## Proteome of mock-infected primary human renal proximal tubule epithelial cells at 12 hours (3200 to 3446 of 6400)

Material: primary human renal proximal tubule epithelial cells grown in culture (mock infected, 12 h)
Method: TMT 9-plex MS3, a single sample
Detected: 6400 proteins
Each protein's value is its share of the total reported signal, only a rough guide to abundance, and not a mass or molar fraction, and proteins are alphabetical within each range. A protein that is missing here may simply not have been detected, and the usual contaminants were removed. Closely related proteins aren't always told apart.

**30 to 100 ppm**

| symbol | description |
| --- | --- |
| AAK1 | AP2-associated protein kinase 1 |
| ABCB8 | Mitochondrial potassium channel ATP-binding subunit |
| ABCD1 | ATP-binding cassette sub-family D member 1 |
| ACSL5 | Long-chain-fatty-acid--CoA ligase 5 |
| ACTR1A | Alpha-centractin |
| ADRM1 | Proteasomal ubiquitin receptor ADRM1 |
| AGPAT4 | 1-acyl-sn-glycerol-3-phosphate acyltransferase delta |
| AHCYL1 | S-adenosylhomocysteine hydrolase-like protein 1 |
| AKAP11 | A-kinase anchor protein 11 |
| AKT1 | RAC-alpha serine/threonine-protein kinase |
| ALDH3A2 | Aldehyde dehydrogenase family 3 member A2 |
| ALS2 | Alsin |
| AP3M1 | AP-3 complex subunit mu-1 |
| ARHGAP31 | Rho GTPase-activating protein 31 |
| ARL6IP5 | PRA1 family protein 3 |
| ARMCX3 | Armadillo repeat-containing X-linked protein 3 |
| ASPSCR1 | Tether containing UBX domain for GLUT4 |
| BABAM2 | BRISC and BRCA1-A complex member 2 |
| BACC1 | BPTF-associated chromatin complex component 1 |
| BCAM | Basal cell adhesion molecule |
| BCAR3 | Breast cancer anti-estrogen resistance protein 3 |
| BCAT1 | Branched-chain-amino-acid aminotransferase, cytosolic |
| BCKDHB | 2-oxoisovalerate dehydrogenase subunit beta, mitochondrial |
| BTAF1 | TATA-binding protein-associated factor 172 |
| C1GALT1 | Glycoprotein-N-acetylgalactosamine 3-beta-galactosyltransferase 1 |
| CBX1 | Chromobox protein homolog 1 |
| CCDC92 | Coiled-coil domain-containing protein 92 |
| CIT | Citron Rho-interacting kinase |
| CLPTM1L | Lipid scramblase CLPTM1L |
| COG8 | Conserved oligomeric Golgi complex subunit 8 |
| COMMD1 | COMM domain-containing protein 1 |
| COQ8B | Atypical kinase COQ8B, mitochondrial |
| CPEB2 | Cytoplasmic polyadenylation element-binding protein 2 |
| CPNE7 | Copine-7 |
| CPSF6 | Cleavage and polyadenylation specificity factor subunit 6 |
| CRYBG1 | Beta/gamma crystallin domain-containing protein 1 |
| CSNK1A1 | Casein kinase I isoform alpha |
| CTBS | Di-N-acetylchitobiase |
| CYP27A1 | Sterol 26-hydroxylase, mitochondrial |
| D2HGDH | D-2-hydroxyglutarate dehydrogenase, mitochondrial |
| DAG1 | Dystroglycan 1 |
| DCAF13 | DDB1- and CUL4-associated factor 13 |
| DDX47 | Probable ATP-dependent RNA helicase DDX47 |
| DHCR7 | 7-dehydrocholesterol reductase |
| DHRS1 | Dehydrogenase/reductase SDR family member 1 |
| DHX16 | Pre-mRNA-splicing factor ATP-dependent RNA helicase DHX16 |
| DHX36 | ATP-dependent DNA/RNA helicase DHX36 |
| DIMT1 | Dimethyladenosine transferase |
| DMTN | Dematin |
| DNM1 | Dynamin-1 |
| DOCK11 | Dedicator of cytokinesis protein 11 |
| DTD1 | D-aminoacyl-tRNA deacylase 1 |
| DUT | Deoxyuridine 5'-triphosphate nucleotidohydrolase, mitochondrial |
| DYNC1I1 | Cytoplasmic dynein 1 intermediate chain 1 |
| EIF2D | Eukaryotic translation initiation factor 2D |
| ELP2 | Elongator complex protein 2 |
| EP300 | Histone acetyltransferase p300 |
| ERGIC2 | Endoplasmic reticulum-Golgi intermediate compartment protein 2 |
| ESF1 | ESF1 homolog |
| EXOSC1 | Exosome complex component CSL4 |
| FAM83H | Protein FAM83H |
| FARS2 | Phenylalanine--tRNA ligase, mitochondrial |
| FBXL20 | F-box/LRR-repeat protein 20 |
| FDPS | Farnesyl pyrophosphate synthase |
| FER | Tyrosine-protein kinase Fer |
| GAA | Lysosomal alpha-glucosidase |
| GALC | Galactocerebrosidase |
| GALNT11 | Polypeptide N-acetylgalactosaminyltransferase 11 |
| GALNT4 | Polypeptide N-acetylgalactosaminyltransferase 4 |
| GBP3 | Guanylate-binding protein 3 |
| GID8 | Glucose-induced degradation protein 8 homolog |
| GIT2 | ARF GTPase-activating protein GIT2 |
| GLUL | Glutamine synthetase |
| GMPR | GMP reductase 1 |
| GNA13 | Guanine nucleotide-binding protein subunit alpha-13 |
| GSTM2 | Glutathione S-transferase Mu 2 |
| GSTM3 | Glutathione S-transferase Mu 3 |
| GTF2B | Transcription initiation factor IIB |
| GTF2E1 | General transcription factor IIE subunit 1 |
| H1-2 | Histone H1.2 |
| HELZ | Probable helicase with zinc finger domain |
| HEXIM1 | Protein HEXIM1 |
| IFITM3 | Interferon-induced transmembrane protein 3 |
| IMPA2 | Inositol monophosphatase 2 |
| IMPDH1 | Inosine-5'-monophosphate dehydrogenase 1 |
| INTS9 | Integrator complex subunit 9 |
| KIF2C | Kinesin-like protein KIF2C |
| KIF3B | Kinesin-like protein KIF3B |
| KPNA3 | Importin subunit alpha-4 |
| L7N2F9 | V-SNARE coiled-coil homology domain-containing protein |
| LAMC2 | Laminin subunit gamma-2 |
| LMTK2 | Serine/threonine-protein kinase LMTK2 |
| LRRC40 | Leucine-rich repeat-containing protein 40 |
| LRRC57 | Leucine-rich repeat-containing protein 57 |
| MAN1B1 | Endoplasmic reticulum mannosyl-oligosaccharide 1,2-alpha-mannosidase |
| MBP | Myelin basic protein |
| MCUB | Calcium uniporter regulatory subunit MCUb, mitochondrial |
| MDC1 | Mediator of DNA damage checkpoint protein 1 |
| MDK | Midkine |
| MED1 | Mediator of RNA polymerase II transcription subunit 1 |
| METTL3 | N(6)-adenosine-methyltransferase catalytic subunit METTL3 |
| MICOS10 | MICOS complex subunit MIC10 |
| MIF | Macrophage migration inhibitory factor |
| MITF | Microphthalmia-associated transcription factor |
| MMS19 | MMS19 nucleotide excision repair protein homolog |
| MRC2 | C-type mannose receptor 2 |
| MRPL16 | Large ribosomal subunit protein uL16m |
| MRPL17 | Large ribosomal subunit protein bL17m |
| MRPL2 | Large ribosomal subunit protein uL2m |
| MRPL37 | 39S ribosomal protein L37, mitochondrial |
| MRPL55 | Large ribosomal subunit protein mL55 |
| MRPL58 | Large ribosomal subunit protein mL62 |
| MTHFD2 | Bifunctional methylenetetrahydrofolate dehydrogenase/cyclohydrolase, mitochondrial |
| MTHFS | 5-formyltetrahydrofolate cyclo-ligase |
| MTM1 | Myotubularin |
| MTMR10 | Myotubularin-related protein 10 |
| MTMR14 | Phosphatidylinositol-3,5-bisphosphate 3-phosphatase MTMR14 |
| MTSS2 | Protein MTSS 2 |
| MYOF | Myoferlin |
| NBEAL1 | Neurobeachin-like protein 1 |
| NDUFS3 | NADH dehydrogenase [ubiquinone] iron-sulfur protein 3, mitochondrial |
| NEXN | Nexilin |
| NGLY1 | Peptide-N(4)-(N-acetyl-beta-glucosaminyl)asparagine amidase |
| NHLRC2 | NHL repeat-containing protein 2 |
| NIPSNAP1 | Protein NipSnap homolog 1 |
| NMI | N-myc-interactor |
| NOP10 | H/ACA ribonucleoprotein complex subunit 3 |
| NRP1 | Neuropilin-1 |
| NSMCE3 | Non-structural maintenance of chromosomes element 3 homolog |
| NT5DC1 | 5'-nucleotidase domain-containing protein 1 |
| NUB1 | NEDD8 ultimate buster 1 |
| NUCKS1 | Nuclear ubiquitous casein and cyclin-dependent kinase substrate 1 |
| NUP155 | Nuclear pore complex protein Nup155 |
| NUP62 | Nuclear pore glycoprotein p62 |
| OPHN1 | Oligophrenin-1 |
| ORC3 | Origin recognition complex subunit 3 |
| PAIP1 | Polyadenylate-binding protein-interacting protein 1 |
| PAPSS2 | Bifunctional 3'-phosphoadenosine 5'-phosphosulfate synthase 2 |
| PARG | Poly(ADP-ribose) glycohydrolase |
| PAX8 | Paired box protein Pax-8 |
| PDCD6 | Programmed cell death protein 6 |
| PEA15 | Astrocytic phosphoprotein PEA-15 |
| PHF14 | PHD finger protein 14 |
| PHKA1 | Phosphorylase b kinase regulatory subunit alpha, skeletal muscle isoform |
| PHLDA1 | Pleckstrin homology-like domain family A member 1 |
| PIGG | GPI ethanolamine phosphate transferase 2, catalytic subunit |
| PIGS | GPI-anchor transamidase component PIGS |
| PIK3C3 | Phosphatidylinositol 3-kinase catalytic subunit type 3 |
| PKN1 | Serine/threonine-protein kinase N1 |
| PLGRKT | Plasminogen receptor (KT) |
| PMM1 | Phosphomannomutase 1 |
| PNISR | Arginine/serine-rich protein PNISR |
| POGZ | Pogo transposable element with ZNF domain |
| POLG | DNA polymerase subunit gamma-1 |
| PPIH | Peptidyl-prolyl cis-trans isomerase H |
| PRKCD | Protein kinase C delta type |
| PRMT3 | Protein arginine N-methyltransferase 3 |
| PRUNE2 | Protein prune homolog 2 |
| PRXL2A | Peroxiredoxin-like 2A |
| PTP4A1 | Protein tyrosine phosphatase type IVA 1 |
| PTPN2 | Tyrosine-protein phosphatase non-receptor type 2 |
| PTPRF | Receptor-type tyrosine-protein phosphatase F |
| PUDP | Pseudouridine-5'-phosphatase |
| RAB27A | Ras-related protein Rab-27A |
| RABGAP1L | Rab GTPase-activating protein 1-like |
| RABGGTA | Geranylgeranyl transferase type-2 subunit alpha |
| RASSF6 | Ras association domain-containing protein 6 |
| RASSF8 | Ras association domain-containing protein 8 |
| RBFOX2 | RNA binding protein fox-1 homolog 2 |
| RBM19 | Probable RNA-binding protein 19 |
| RBM8A | RNA-binding protein 8A |
| RBMS3 | RNA-binding motif, single-stranded-interacting protein 3 |
| RFC4 | Replication factor C subunit 4 |
| RHBDF2 | Inactive rhomboid protein 2 |
| RHOG | Rho-related GTP-binding protein RhoG |
| RHPN2 | Rhophilin-2 |
| RICTOR | Rapamycin-insensitive companion of mTOR |
| RIOK3 | Serine/threonine-protein kinase RIO3 |
| RLIG1 | RNA ligase 1 |
| RMDN3 | Regulator of microtubule dynamics protein 3 |
| RNF7 | RING-box protein 2 |
| RPA2 | Replication protein A 32 kDa subunit |
| RPF2 | Ribosome production factor 2 homolog |
| RREB1 | Ras-responsive element-binding protein 1 |
| RRM2B | Ribonucleoside-diphosphate reductase subunit M2 B |
| RUFY2 | RUN and FYVE domain-containing protein 2 |
| RWDD1 | RWD domain-containing protein 1 |
| SALL1 | Sal-like protein 1 |
| SAP18 | Histone deacetylase complex subunit SAP18 |
| SKIC2 | Superkiller complex protein 2 |
| SKIC8 | Superkiller complex protein 8 |
| SLC12A2 | Solute carrier family 12 member 2 |
| SLC14A1 | Urea transporter 1 |
| SLC44A1 | Choline transporter-like protein 1 |
| SMARCB1 | SWI/SNF-related matrix-associated actin-dependent regulator of chromatin subfamily B member 1 |
| SNCA | Alpha-synuclein |
| SNRNP40 | U5 small nuclear ribonucleoprotein 40 kDa protein |
| SNRPA1 | U2 small nuclear ribonucleoprotein A' |
| SNRPD1 | Small nuclear ribonucleoprotein Sm D1 |
| SNX17 | Sorting nexin-17 |
| SOAT1 | Sterol O-acyltransferase 1 |
| SPTY2D1 | Protein SPT2 homolog |
| SREK1 | Splicing regulatory glutamine/lysine-rich protein 1 |
| SSR2 | Translocon-associated protein subunit beta |
| SUMO3 | Small ubiquitin-related modifier 3 |
| SURF6 | Surfeit locus protein 6 |
| SYTL2 | Synaptotagmin-like protein 2 |
| TAB1 | TGF-beta-activated kinase 1 and MAP3K7-binding protein 1 |
| TANC2 | Protein TANC2 |
| TAPBP | Tapasin |
| TENM4 | Teneurin-4 |
| THNSL1 | Threonine synthase-like 1 |
| TMEM102 | Transmembrane protein 102 |
| TMEM106B | Transmembrane protein 106B |
| TMEM209 | Transmembrane protein 209 |
| TMX1 | Thioredoxin-related transmembrane protein 1 |
| TP53BP2 | Apoptosis-stimulating of p53 protein 2 |
| TPD52L1 | Tumor protein D53 |
| TRA2B | Transformer-2 protein homolog beta |
| TRAPPC9 | Trafficking protein particle complex subunit 9 |
| TRMT1 | tRNA (guanine(26)-N(2))-dimethyltransferase |
| TRPT1 | tRNA 2'-phosphotransferase 1 |
| TRPV2 | Transient receptor potential cation channel subfamily V member 2 |
| TTC7B | Tetratricopeptide repeat protein 7B |
| TUBGCP2 | Gamma-tubulin complex component 2 |
| TXN2 | Thioredoxin, mitochondrial |
| UBA5 | Ubiquitin-like modifier-activating enzyme 5 |
| UBA7 | Ubiquitin-like modifier-activating enzyme 7 |
| UBE2R2 | Ubiquitin-conjugating enzyme E2 R2 |
| UBL5 | Ubiquitin-like protein 5 |
| UBR7 | Putative E3 ubiquitin-protein ligase UBR7 |
| UBXN1 | UBX domain-containing protein 1 |
| UCHL3 | Ubiquitin carboxyl-terminal hydrolase isozyme L3 |
| UGGT2 | UDP-glucose:glycoprotein glucosyltransferase 2 |
| UTP6 | U3 small nucleolar RNA-associated protein 6 homolog |
| VANGL1 | Vang-like protein 1 |
| VEZT | Vezatin |
| VPS28 | Vacuolar protein sorting-associated protein 28 homolog |
| VPS51 | Vacuolar protein sorting-associated protein 51 homolog |
| WAC | WW domain-containing adapter protein with coiled-coil |
| WDR81 | WD repeat-containing protein 81 |
| XRCC1 | DNA repair protein XRCC1 |
| ZC3H4 | Zinc finger CCCH domain-containing protein 4 |
| ZCCHC8 | Zinc finger CCHC domain-containing protein 8 |
| ZNF185 | Zinc finger protein 185 |
| ZNF512 | Zinc finger protein 512 |
| ZNRD2 | Protein ZNRD2 |